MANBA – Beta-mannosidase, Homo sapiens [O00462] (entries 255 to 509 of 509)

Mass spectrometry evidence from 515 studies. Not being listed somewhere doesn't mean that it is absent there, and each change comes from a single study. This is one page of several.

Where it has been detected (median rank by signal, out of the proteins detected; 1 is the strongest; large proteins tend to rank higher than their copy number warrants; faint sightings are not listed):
- synovial membrane	no. 4400 of 7000 (1 study)
- SNU-C5 cells (Homo sapiens with Escherichia coli)	no. 5000 of 9100 (1 study)
- SNU-C5 cells	no. 4700 of 8000 (1 study)
- A2780 cells	no. 4600 of 7600 (2 studies, 4200 to 5000)
- Calu-3 cells	no. 4600 of 7400 (1 study)
- MCF10A cells	no. 4600 of 7500 (2 studies, 3600 to 5500)
- kidney endothelial cells	no. 4900 of 8500 (1 study)
- liver endothelial cells	no. 4900 of 8400 (1 study)
- IMR-90 cells	no. 4600 of 7500 (1 study)
- U2OS cells	no. 4900 of 8300 (2 studies, 4200 to 5500)
- MM.1S cells	no. 4500 of 7000 (3 studies, 2800 to 5000)
- MDA-MB-468 cells	no. 4900 of 8200 (2 studies, 3500 to 6200)
- HUVEC	no. 5000 of 8500 (3 studies, 3800 to 5600)
- T-ALL cells	no. 4700 of 7500 (1 study)
- HCT116 cells	no. 4500 of 7000 (8 studies, middle half 4000 to 5200)
- 1BR3-hTERT cells	no. 4700 of 7400 (1 study)
- PANC-1 cells	no. 5100 of 8600 (1 study)
- SW480 cells	no. 4900 of 7900 (3 studies, 4000 to 5100)
- CD8+ CAR-T cells	no. 4400 of 6400 (1 study)
- NCI-H929 cells	no. 5100 of 8500 (1 study)
- OPM-2 cells	no. 5000 of 8100 (1 study)
- HAP1 cells	no. 4800 of 7600 (5 studies, 3600 to 5600)
- MelJuSo cells	no. 4600 of 6700 (1 study)
- SW620 cells	no. 5000 of 7900 (1 study)
- Huh7 cells (Homo sapiens with Severe acute respiratory syndrome coronavirus 2)	no. 4900 of 7600 (1 study)
- Calu-3 cells (Homo sapiens with Severe acute respiratory syndrome coronavirus 2)	no. 4900 of 7400 (1 study)
- kidney tubulointerstitium	no. 4700 of 6800 (1 study)
- WM239A cells	no. 4800 of 7200 (1 study)
- Caco-2 cells (Homo sapiens with Severe acute respiratory syndrome coronavirus 2)	no. 4900 of 7400 (1 study)
- trophectoderm-like cells	no. 5300 of 8600 (1 study)
- brain endothelial cells	no. 5300 of 8500 (1 study)
- renal proximal tubular epithelial cells	no. 5000 of 7500 (1 study)
- HMC3 cells	no. 5300 of 8200 (1 study)
- renal proximal tubular epithelial cells (Homo sapiens with BK polyomavirus)	no. 5100 of 7500 (1 study)
- BT-20 cells	no. 5400 of 8100 (1 study)
- NALM-6 cells	no. 5500 of 8100 (1 study)
- lymphoma cell lines	no. 6100 of 9100 (1 study)
- A375 cells	no. 6200 of 9000 (1 study)
- Merkel cell carcinoma xenograft tumor (Homo sapiens with Mus musculus)	no. 7000 of 11000 (1 study)
- 1321N1 cells	no. 7500 of 11000 (1 study)

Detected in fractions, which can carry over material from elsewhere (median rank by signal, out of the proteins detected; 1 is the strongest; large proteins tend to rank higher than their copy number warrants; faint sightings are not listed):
- K562 cells, lysosomes	no. 100 of 3700 (1 study)
- HPDE H6c7 cells, culture medium	no. 47 of 510 (1 study)
- HBEC34-KT cells, culture medium	no. 230 of 5000 (1 study)
- IMR-90 cells, lysosomes	no. 120 of 1300 (1 study)
- K562 cells, lysosomal insoluble fraction	no. 290 of 3600 (1 study)
- bronchial epithelial cells, apical secretome	no. 110 of 500 (1 study)
- iPSC-derived astrocytes, culture medium	no. 300 of 3100 (1 study)
- MCF-7 cells, extracellular vesicles	no. 260 of 2000 (1 study)
- HEK293T cells, lysosomes	no. 310 of 2700 (1 study)
- A549 cells, late endosomes (Homo sapiens with Influenza A virus)	no. 560 of 7200 (1 study)
- keratinocytes, culture medium	no. 270 of 1600 (1 study)
- pancreatic stellate cells, culture medium	no. 230 of 1100 (1 study)
- adipose-derived stem cells, culture medium	no. 180 of 700 (1 study)
- LS1034 cells, culture medium	no. 550 of 5700 (1 study)
- H3255 cells, culture medium	no. 210 of 840 (1 study)
- nasal epithelial cells, mucus	no. 480 of 4000 (1 study)
- HNSCC cell lines, culture medium	no. 420 of 3000 (1 study)
- bronchoalveolar lavage fluid, depleted of abundant proteins	no. 320 of 1700 (1 study)
- AsPC-1 cells, culture medium	no. 280 of 1300 (1 study)
- colorectal cancer organoids, culture medium	no. 470 of 3700 (1 study)
- SUIT-2 cells, culture medium	no. 340 of 1900 (1 study)
- A431 cells, culture medium	no. 260 of 1100 (1 study)
- bronchial epithelial cells, mucus	no. 510 of 4000 (1 study)
- blood plasma, depleted of abundant proteins	no. 360 of 2000 (2 studies, 260 to 470)
- LNCaP cells, extracellular vesicles	no. 510 of 3800 (1 study)
- MIA PaCa-2 cells, culture medium	no. 360 of 1900 (2 studies, 110 to 610)
- myotubes, culture medium	no. 410 of 2500 (1 study)
- BxPC-3 cells, culture medium	no. 460 of 2600 (1 study)
- Caco-2 cells, culture medium	no. 420 of 2200 (1 study)
- mesenchymal stromal cells, extracellular vesicles	no. 440 of 2200 (1 study)
- KM12L4a cells, culture medium	no. 520 of 2700 (1 study)
- COLO 205 cells, culture medium	no. 470 of 2200 (1 study)
- PANC-1 cells, culture medium	no. 460 of 2000 (2 studies, 96 to 830)
- fibroblasts, culture medium	no. 380 of 1300 (1 study)
- adipose-derived mesenchymal stromal cells, culture medium	no. 660 of 3700 (2 studies, 180 to 1100)
- ASC52telo cells, extracellular vesicles	no. 660 of 3700 (1 study)
- MDA-MB-231 cells, culture medium	no. 520 of 2300 (2 studies, 520 to 530)
- RKO cells, culture medium	no. 520 of 2200 (1 study)
- HT-29 cells, culture medium	no. 540 of 2200 (1 study)
- pancreatic cancer cell lines, culture medium	no. 740 of 2900 (2 studies, 260 to 1200)
- SW480 cells, culture medium	no. 1100 of 5100 (1 study)
- cancer-associated fibroblasts, culture medium	no. 990 of 4100 (1 study)
- engineered vascular tissue, soluble extract	no. 1500 of 8100 (1 study)
- HEK293 cells, mitochondria	no. 1200 of 4200 (1 study)
- A549 cells, early endosomes (Homo sapiens with Influenza A virus)	no. 1900 of 7400 (1 study)
- engineered vascular tissue, ECM-enriched extract (guanidine)	no. 2200 of 7800 (1 study)

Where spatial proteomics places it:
- lysosome	U2OS cells, Flp-In 293 cells, HFFF2 cells, liver, HEK293 cells, SGBS adipocytes, SGBS preadipocytes

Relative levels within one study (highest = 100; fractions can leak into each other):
- PC-3 cells 100, ABC-1 cells 9
- T47D cells 100, HCC1419 cells 95, MCF7 cells 45, CAL-51 cells 42, down to SUM149PT cells 28
- HCC2157 cells 100, SUM185PE cells 78, MDA-MB-453 cells 64, HCC1599 cells 38, down to MDA-MB-468 cells 25
- Kupffer cells 100, hepatic stellate cells 38, hepatocytes 6, liver sinusoidal endothelial cells 1
- foreskin fibroblasts 100, embryoid bodies 47, induced pluripotent stem cells 31
- embryoid bodies 100, foreskin fibroblasts 41, embryonic stem cells 34
- MM1 cells 100, NB4 cells 83, OCI-AML5 cells 71, Kasumi-1 cells 66, down to HEL92.1.7 cells 10
- COG-LL-355h cells 100, TMD5 cells 73, TALL-104 cells 64, Kasumi-10 cells 56, down to TANOUE cells 14
- TT cells 100, SU.86.86 cells 31, KYSE-270 cells 1, COR-L24 cells 1
- induced pluripotent stem cells 100, iPSC-derived endothelial cells 49, HUVEC 11
- HPAC cells 100, PANC-1 cells 2, SW1990 cells 2, MIA PaCa-2 cells 1, down to Panc 10.05 cells 1
- HepG2 cells 100, LNCaP cells 87, MCF7 cells 17, Jurkat cells 14, down to A549 cells 2
- NCI-H1437 cells culture medium 100, NCI-H1975 cells culture medium 85, NCI-H23 cells culture medium 19
- fractions of neural stem cells: cytosol 100, whole 88, nucleus 29
- MOLM-16 cells 100, NOMO-1 cells 96, K562 cells 41

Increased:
- human 1BR3-hTERT immortalized fibroblasts; 6 Gy irradiation (48 h) vs untreated, in PBRM1 knockout cells: 1.6x (n=2)
- human 22Rv1 prostate cancer cells vs human RWPE-1 benign prostate epithelial cells; 22Rv1 prostate cancer cells vs benign RWPE-1 cells, both in MEM: 3.7x (n=3)
- human A431 epidermoid carcinoma cells; gefitinib (48 h) vs untreated, both with control siRNA: 1.3x (n=3)
- human A673 Ewing sarcoma cells with doxycycline-inducible EWSR1-FLI1 shRNA; doxycycline-induced EWSR1-FLI1 knockdown vs untreated: 1.7x (n=3)
- engineered cardiac microtissues from human embryonic stem cell-derived cardiomyocytes and fibroblasts; hESC-macrophage engraftment vs no macrophages, day 3: 1.7x (n=7)
- extracellular vesicles isolated from the interstitium of human colon tissue; colon tumour vs non-tumour mucosa: 2x (n=10)
- conditioned basal media from primary human coronary artery smooth muscle cells; L37AY40A mutant anastellin (30 µM, 24 h) vs untreated: 1.7x (n=3)
- cultured human cells (FamC set); Torin plus ATR inhibitor vs Torin alone: 1.3x (n=4)
- cultured human cells (FamB set); Torin plus ATR inhibitor vs Torin alone: 1.6x (n=4)
- human Daoy medulloblastoma cells; LIN28B siRNA vs non-targeting control siRNA: 2.2x (n=3)
- normal human dermal fibroblasts cultured in vitro; conversion into adipocyte-like cells vs non-converted fibroblasts: 2x (n=6)
- human neural stem cells differentiated in culture for 14 days vs human neural stem cells in culture; 14 days of differentiation (PBS) vs undifferentiated: 1.8x (n=3)
- human neocortex-derived neuroepithelial stem cell cultures; 30 days of differentiation vs undifferentiated stem cells: 2.2x (n=3)
- human neocortex-derived neuroepithelial stem cell cultures; 60 days of differentiation vs undifferentiated stem cells: 3.4x (n=3)
- human neocortex-derived neuroepithelial stem cell cultures; 90 days of differentiation vs undifferentiated stem cells: 3.4x (n=3)
- human neocortex-derived neuroepithelial stem cell cultures; 120 days of differentiation vs undifferentiated stem cells: 5.4x (n=2)
- embryoid bodies differentiated from human hi12 iPSCs vs human hi12 induced pluripotent stem cells; embryoid bodies vs iPSCs: 1.4x (n=3)
- embryoid bodies differentiated from human H9 embryonic stem cells vs human H9 embryonic stem cells; embryoid body differentiation vs undifferentiated stem cells: 1.6x (n=3)
- embryoid bodies differentiated from human HS980 embryonic stem cells vs human HS980 embryonic stem cells; embryoid body differentiation vs undifferentiated stem cells: 2.9x (n=3)
- FACS-sorted erythroid cells from in vitro differentiation of human CD34+ hematopoietic stem and progenitor cells; polychromatophilic stage vs late basophilic stage: 1.5x (n=4)
- FACS-sorted erythroid cells from in vitro differentiation of human CD34+ hematopoietic stem and progenitor cells; orthochromatic stage vs polychromatophilic stage: 2.4x (n=4)
- human HCCLM3 hepatocellular carcinoma cells; TGFB1 (10 ng/mL, 48 h) vs untreated: 3x (n=3)
- human HEK293 cells; COX6B1 knockout vs wild type: 1.5x (n=3)
- human HEK293 cells; ATP5F1B knockout vs wild type: 2x (n=3)
- human HEK293T cells; chronic heat stress 39 °C for 4 days vs 37 °C, wild type: 2.2x (n=3)
- human HEK293T cells; chronic heat stress 39 °C for 1 day vs 37 °C, Hsp90α knockout: 1.9x (n=3)
- human HEK293T cells; chronic heat stress 39 °C for 4 days vs 37 °C, Hsp90α knockout: 4.8x (n=3)
- human HEK293T cells; chronic heat stress 39 °C for 4 days vs 37 °C, Hsp90β knockout: 3.2x (n=3)
- CD34-positive hematopoietic stem cells from mobilized peripheral blood of healthy donors, expanded in vitro; 14 days on 2D polystyrene vs day 0: 1.7x (n=4)
- CD34-positive hematopoietic stem cells from mobilized peripheral blood of healthy donors, expanded in vitro; 14 days on 3D PDMS scaffolds vs day 0: 1.5x (n=4)
- human Hep3B hepatoma cells with endogenous PNPLA3 (HiBiT-tagged); PNPLA3-I148M vs wild-type PNPLA3: 1.5x (n=8)
- human Hep3B hepatoma cells with endogenous PNPLA3 (HiBiT-tagged); PNPLA3-I148M vs wild-type PNPLA3, both treated with oleic acid for 16 h: 1.5x (n=8)
- human induced pluripotent stem cells undergoing hepatogenic differentiation; day 12 of HC3X differentiation vs day 0 undifferentiated: 5.4x (n=4)
- human HMC3 microglial cells; Torin2 (24 h) vs DMSO: 2x (n=3)
- secreted proteins in serum-free conditioned medium of human HS-5 bone marrow stromal cells; LYN knockout vs wild type: 15x (n=3)
- human HT29 colorectal cancer cells; PHD2 and GSTP1 double knockout vs control: 1.6x (n=3)
- NP-40-soluble fraction of human IMR90 lung fibroblasts; replicative senescent vs proliferative, both ATP-supplemented: 1.7x (n=4)
- proliferative early-passage human IMR90 lung fibroblasts; Inflachromene (5 days) vs untreated: 2.3x (n=3)
- proliferative early-passage human IMR90 lung fibroblasts; serum starvation (0.01% FBS, 1 day) vs complete medium: 2x (n=3)
- induced hepatocytes differentiated from human iPSCs in culture vs human induced pluripotent stem cells; induced hepatocytes vs iPSCs, both control: 2x (n=5)
- H9 human embryonic stem cells differentiating into induced neurons by NGN2 induction; day 4 vs day 0 of neuronal differentiation: 1.4x (n=2)
- H9 human embryonic stem cells differentiating into induced neurons by NGN2 induction; day 6 vs day 0 of neuronal differentiation: 1.3x (n=2)
- human induced pluripotent stem cells 201B7 vs human dermal fibroblasts HDF1388 in culture; iPSC 201B7 vs parental dermal fibroblasts: 1.9x (n=3)
- human induced pluripotent stem cells differentiated into keratinocytes in culture; day 17 of differentiation vs day 0: 7.6x (n=5)
- human Ff-I01 iPSCs differentiated into hepatocyte-like cells in 2D culture; day 11 of differentiation vs day 0 iPSCs: 2.1x (n=3)
- human Ff-I01 iPSCs differentiated into hepatocyte-like cells in 2D culture; day 13 of differentiation vs day 0 iPSCs: 3.7x (n=3)
- human Ff-I01 iPSCs differentiated into hepatocyte-like cells in 2D culture; day 17 of differentiation vs day 0 iPSCs: 5.6x (n=2)
- human Ff-I01 iPSCs differentiated into hepatocyte-like cells in 2D culture; day 21 of differentiation vs day 0 iPSCs: 4.4x (n=3)
- lysosomes isolated by Lyso-IP from human K562 CRISPRi cells (total lysosomal extract); MYLIP knockdown vs non-targeting control: 1.6x (n=3)
- immortalized human KM155C25 skeletal muscle satellite cells; differentiation day 4 (96 h) vs proliferating myoblasts (day -1): 1.6x (n=3)
- human LNCaP prostate cancer cells vs human RWPE-1 benign prostate epithelial cells; LNCaP prostate cancer cells vs benign RWPE-1 cells, both in MEM: 5.8x (n=3)
- human LNCaP cells; compound T (48 h) vs DMSO: 1.7x (n=3)
- human MCF-7 breast cancer cells FACS-sorted from 3D spheroids; co-culture with neural progenitor cells vs spheroids alone: 3.3x (n=4)
- human MCF7 breast cancer cells; long-term estrogen-deprived (LTED) vs parental, both serum-starved and unstimulated: 2.6x (n=3)
- human MCF7 breast cancer cells; long-term estrogen-deprived (LTED) cells in their own estrogen-free medium vs parental cells in normal medium: 2x (n=3)
- human MCF7 breast cancer cells; long-term estrogen deprivation vs parental regular medium: 2x (n=3)
- human MOLM-14 acute myeloid leukemia cells; 100 nM crenolanib vs DMSO control: 1.5x (n=3)
- human MOLM-14 acute myeloid leukemia cells; crenolanib plus HPI-1 combination vs DMSO control: 1.4x (n=3)
- primary human monocyte-derived macrophages differentiated in vitro from blood CD14+ monocytes; M2c (M-CSF, then IL-10) vs M1 (GM-CSF, then LPS and IFN-γ): quantified only in M2c (n=4)
- primary human myotubes differentiated in culture from skeletal muscle myoblasts in serum-free medium; IGF1 supplementation vs none, day 7 of differentiation: 1.8x (n=4)
- primary human myotubes differentiated in culture from skeletal muscle myoblasts in serum-free medium; IGF1 supplementation vs none, day 8 of differentiation: 1.7x (n=4)
- primary human myotubes differentiated in culture from skeletal muscle myoblasts in serum-free medium; IGF1 supplementation vs none, day 9 of differentiation: 1.7x (n=4)
- primary human myotubes differentiated in culture from skeletal muscle myoblasts in serum-free medium; day 10 vs day 1 of differentiation, with IGF1: 3.2x (n=4)
- human NB1 neuroblastoma cells; ALKAL2 with lorlatinib vs ALKAL2 alone, 24 h: 1.3x (n=2)
- human OCI-Ly18 diffuse large B cell lymphoma cells; DOT1L inhibitor plus EZH2 inhibitor vs DMSO: 1.6x (n=4)
- human OMM2.5 uveal melanoma cells expressing Cas9 with a doxycycline-inducible CDS2 sgRNA; doxycycline-induced CDS2 knockout vs DMSO vehicle: 1.6x (n=3)
- human pancreatic ductal adenocarcinoma cells; sotorasib (3 days) vs DMSO: 1.8x (n=3)
- human pancreatic ductal adenocarcinoma cells; sotorasib (5 days) vs DMSO: 1.8x (n=3)
- human PC3 prostate cancer cells vs human RWPE-1 benign prostate epithelial cells; PC3 prostate cancer cells vs benign RWPE-1 cells, both in MEM: 2.1x (n=3)
- conditioned medium of placenta-derived mesenchymal stromal cells from human donors; IL-1β priming vs unprimed: 1.7x (n=3)
- human ReNcell neural stem cells differentiated into neurons; day 3 vs day 0 of neuronal induction, 2D culture: 1.5x (n=2)
- human ReNcell neural stem cells differentiated into neurons; day 18 vs day 0 of neuronal induction, 2D culture: 2.4x (n=2)
- human ReNcell neural stem cells differentiated into neurons; day 3 vs day 0 of neuronal induction, 3D culture: 1.4x (n=2)
- in vitro differentiated human SGBS adipocytes; 10 µM TBBPA vs DMSO (8 days): 1.7x (n=4)
- human SH-SY5Y neuroblastoma cells; differentiated vs undifferentiated, wild type: 2.2x (n=3)
- human SH-SY5Y neuroblastoma cells; FT671 vs DMSO, undifferentiated: 3.4x (n=3)
- human SH-SY5Y neuroblastoma cells; retinoic acid in 10% FBS for 6 days vs undifferentiated: 2.6x (n=3)
- human SH-SY5Y neuroblastoma cells; retinoic acid then retinoic acid plus TPA in 3% FBS for 6 days vs undifferentiated: 2.2x (n=3)
- human SH-SY5Y neuroblastoma cells; differentiation for 10 days vs undifferentiated, wild type: 1.5x (n=3)
- skin tape strips from adults with moderate-to-severe atopic dermatitis, abrocitinib arm; abrocitinib 4 weeks vs before treatment, lesional skin: 2.7x (n=11)
- PMA-differentiated human THP-1 macrophages vs human THP-1 cells; PMA-differentiated M0 macrophages vs undifferentiated THP-1 monocytes: 3.8x (n=3)
- human naive pluripotent stem cells differentiated in 2D culture toward trophectoderm; 2% DMSO vs N2B27 medium without DMSO: 1.6x
- human U251 glioblastoma cells under continuous temozolomide treatment; temozolomide for 6 days vs untreated: 1.8x (n=5)
- human U251 glioblastoma cells under continuous temozolomide treatment; temozolomide for 10 days vs untreated: 1.6x (n=5)
- human U251 glioblastoma cells under continuous temozolomide treatment; temozolomide for 13 days vs untreated: 1.9x (n=5)
- human WaGa Merkel cell carcinoma cells; TA shRNA knockdown vs no knockdown, both with doxycycline for 9 days: 1.9x (n=3)
- secreted proteins in culture medium of human WI-26 fibroblasts; GRASP55 knockout vs wild type: 2.3x (n=4)
- human WI-38 fibroblast cells; aging vs control: 1.7x

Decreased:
- extracellular vesicles isolated from human amniotic fluid; term vs second trimester gestation: 2.2x (n=6)
- colorectal cancer patient-derived organoid cells expanded in culture; interferon gamma (600 ng/ml, 48 h) vs DMSO vehicle control: 1.7x (n=3)
- cultured human cells; covalent PIN1 inhibitor CL41 vs DMSO: 1.4x (n=2)
- cultured human cells; covalent PIN1 inhibitor CL71 vs DMSO: 1.4x (n=2)
- conditioned medium of human H1299 leader subpopulation cells vs conditioned medium of human H1299 follower subpopulation cells; leader vs follower subpopulation: 2x (n=4)
- human HEK293 cells; MFN2-FLAG re-expression vs MFN2 knockout: 1.9x (n=5)
- lysosomes purified from human HEK293T cells; LYSET knockout vs wild type: 11x (n=3)
- hepatic progenitor cells (day 9 of differentiation) derived from human embryonic stem cells; HNF4A SUMO consensus motif mutant (K365R, D367A) vs wild type, at day 9: 1.9x (n=4)
- human HT-1080 cells; NCGC-6782 (1 µM, 24 h) vs DMSO: 1.6x (n=4)
- H9 human embryonic stem cells differentiating into induced neurons by NGN2 induction; day 12 vs day 0 of neuronal differentiation: 1.3x (n=2)
- human iPSC-derived endothelial cells vs human induced pluripotent stem cells; iPSC-derived endothelial cells (day 21) vs undifferentiated iPSCs: 2x (n=3)
- human induced pluripotent stem cells differentiated into keratinocytes in culture; passage 0 vs day 17 of differentiation: 2.6x (n=5)
- human KOLF2.1J iPSCs differentiated into neurons in culture; day 3 of neuronal differentiation vs undifferentiated iPSCs: 1.7x (n=5)
- human KOLF2.1J iPSCs differentiated into neurons in culture; day 7 of neuronal differentiation vs undifferentiated iPSCs: 2.9x (n=5)
- human KOLF2.1J iPSCs differentiated into neurons in culture; day 10 of neuronal differentiation vs undifferentiated iPSCs: 3x (n=5)
- human KOLF2.1J iPSCs differentiated into neurons in culture; day 14 of neuronal differentiation vs undifferentiated iPSCs: 2.9x (n=5); this study has 2 more such comparisons
- human NGN3-inducible iPSC-derived neurons (NGN3m line) differentiated in culture; day 1 vs day 0 of doxycycline-induced NGN3 differentiation: 1.7x (n=3)
- human NGN3-inducible iPSC-derived neurons (NGN3m line) differentiated in culture; day 3 vs day 0 of doxycycline-induced NGN3 differentiation: quantified only in Day 0 (n=3)
- human NGN3-inducible iPSC-derived neurons (NGN3m line) differentiated in culture; day 5 vs day 0 of doxycycline-induced NGN3 differentiation: quantified only in Day 0 (n=3)
- human Ff-I01 iPSCs differentiated into hepatocyte-like cells in 2D culture; day 4 of differentiation vs day 0 iPSCs: 2.1x (n=2)
- human Ff-I01 iPSCs differentiated into hepatocyte-like cells in 2D culture; day 7 of differentiation vs day 0 iPSCs: 2.1x (n=3)
- lysosomes isolated by Lyso-IP from human K562 CRISPRi cells (total lysosomal extract); ATP6V1E1 knockdown vs non-targeting control: 3x (n=3)
- human KGN granulosa tumor cells; PUM2 siRNA vs non-targeting siRNA: 1.5x (n=3)
- formalin-fixed paraffin-embedded liver tissue from patients with hepatocellular carcinoma; lymphocyte-rich hepatocellular carcinoma vs adjacent normal tissue: 1.9x (n=13)
- early-stage non-small cell lung cancer tumours; large cell neuroendocrine carcinoma vs adenocarcinoma: 1.3x (n=10)
- IL-2 expanded human MAIT cells isolated from blood and cultured; stimulation (anti-CD3/CD28, IL-12, IL-18, 18 h) vs IL-2 only: 1.9x (n=4)
- in vitro polarized macrophages derived from blood monocytes of healthy donors; M1 polarization (LPS + IFN-gamma) vs M2 polarization (IL-4 + IL-13): 2.3x (n=3)
- human induced pluripotent stem cell-derived retinal pigment epithelium monolayers; 12 h after enzymatic dissociation vs undissociated monolayer: 1.4x (n=3)
- human induced pluripotent stem cell-derived retinal pigment epithelium monolayers; 48 h after enzymatic dissociation vs undissociated monolayer: 1.8x (n=3)
- human RPE1 cells arrested in G1 with palbociclib; palbociclib alone (enlarged) vs palbociclib plus Torin1 for 6 days: 1.7x (n=3)
- human RPE1 cells arrested in G1 with palbociclib; enlarged cells vs contact-inhibited cells, both in palbociclib for 6 days: 2.2x (n=3)
- human SW1222 colorectal cancer cells; acidic pH 6.4 vs pH 7.4, both in hypoxia: 1.6x (n=3)
- culture supernatant of human THP-1 cells; TNF plus cycloheximide (24 h) vs before treatment: 1.9x (n=4)
- PMA-differentiated human THP-1 macrophages; MVA infection with cytosine arabinoside (12 h) vs mock-infected (12 h): 1.3x (n=2)
- human U1 promonocytic cells latently infected with HIV-1; prostratin vs untreated: 1.6x (n=3)
- human U-2 OS osteosarcoma cells; 32 °C vs 37 °C in non-silencing control cells: quantified only in control 37 °C (n=4)
- human UM-Chor1 chordoma cells expressing Cas9; TBXT-inhibiting DARPin D4 vs control DARPin E3_5, both with non-targeting sgRNA: 1.6x (n=3)
- human UM-Chor1 chordoma cells expressing Cas9; TBXT-inhibiting DARPin D4 vs control DARPin E3_5, both with IGFBP3 knockout: 2.2x (n=3)
- urine of adult people; CKD stage 5 vs healthy controls: 6x (n=6)
- urine of adult people; CKD stage 5 vs CKD stage 1: 6.9x (n=9)

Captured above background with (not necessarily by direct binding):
- human cerebrospinal fluid peptides in the flow-through of mixed-mode anion exchange glycopeptide enrichment; nanoparticle set B enrichment vs no nanoparticles: 4.2x (n=2)
- lysosome immunoprecipitates (LysoIP, HA-tagged) from patient-derived glioblastoma stem-like cells vs FLAG-tag control immunoprecipitates from patient-derived glioblastoma stem-like cells; HA lysosome IP vs FLAG control IP, both DMSO-treated: quantified only in HA DMSO (n=4)
- lysosome immunoprecipitates (LysoIP, HA-tagged) from patient-derived glioblastoma stem-like cells vs FLAG-tag control immunoprecipitates from patient-derived glioblastoma stem-like cells; HA lysosome IP vs FLAG control IP, both mepazine-treated: quantified only in HA mepazine (n=4)
- lysosome immunoprecipitations from human 293T cells expressing tagged TMEM192; TMEM192-3xHA vs TMEM192-2xFLAG IP, in parental cells: quantified only in PAR HA LysoIP (n=4)
- lysosome immunoprecipitations from human 293T cells expressing tagged TMEM192; TMEM192-3xHA vs TMEM192-2xFLAG IP, in TECPR2 mutant cells: quantified only in MUT HA LysoIP (n=4)
- probe-labelled protein enrichments from human HEK293T cells; proN6pA probe (100 µM) vs DMSO: quantified only in proN6pA 100 µM (n=4)
- streptavidin pull-downs of newly synthesized extracellular matrix proteins from human NCI-H358 lung carcinoma cells grown in decellularized rat lung scaffolds; Ac4GalNAz-labelled pull-down vs vehicle (DMSO) pull-down: quantified only in scaffold Ac4GalNAz (n=3)
- primary high-grade serous ovarian cancer cells derived from patient ascites and cultured ex vivo; 3D spheres enriched for cancer stem cells vs adherent 2D culture: 3.3x (n=10)

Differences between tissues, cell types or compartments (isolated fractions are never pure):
- Homo sapiens A549 cells; late vs early endosomes, infected without amphotericin B: 4.9x higher (n=3)
- Homo sapiens CD4+ T cells; nucleus vs cytosol, resting cells: 2.4x lower (n=3)
- Homo sapiens CD4+ T cells; membrane/organelle fraction vs cytosol, resting cells: 1.5x lower (n=3)
- conditioned medium of human DiFi colorectal cancer cells; exomeres vs extracellular vesicle pellet, 2D culture: quantified only in Exomere 2D (n=3)
- conditioned medium of human DiFi colorectal cancer cells; supermeres vs extracellular vesicle pellet, 2D culture: quantified only in Supermere 2D (n=3)
- conditioned medium of human DiFi colorectal cancer cells; exomeres vs extracellular vesicle pellet, 3D culture: 17x higher (n=3)
- conditioned medium of human DiFi colorectal cancer cells; supermeres vs extracellular vesicle pellet, 3D culture: 14x higher (n=3)
- Homo sapiens; fibroblasts vs iPSCs: 3.1x higher (n=3)
- Homo sapiens; hepatic stellate cells vs hepatocytes: 6.7x higher (n=3)
- Homo sapiens; HepG2 cells vs PH5CH hepatocytes: 25x higher (n=3)
- Homo sapiens; HUVECs vs iPSCs: 8.8x lower (n=3)
- Homo sapiens iPSC-derived cortical neurons; neurites vs somata, wild-type ZNF804A: 2.1x lower (n=5)
- serum-free conditioned medium of human MRC5 lung fibroblasts; extracellular vesicle fraction vs soluble factor fraction: 8.5x lower (n=5)
- human neural stem cells; nucleus vs whole cell input: 2.6x lower (n=4)
- human neural stem cells; nucleus vs cytosol: 2.9x lower (n=4)

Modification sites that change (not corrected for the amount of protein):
- S146 and/or Y150 phosphorylation (O00462): human skin-derived mast cells cultured from skin; SCF (30 min) vs untreated: 3.3x lower (n=3)
- S146 and/or Y150 phosphorylation (O00462): human skin-derived mast cells cultured from foreskin tissue; SCF (30 min) vs untreated: 3.3x lower (n=3)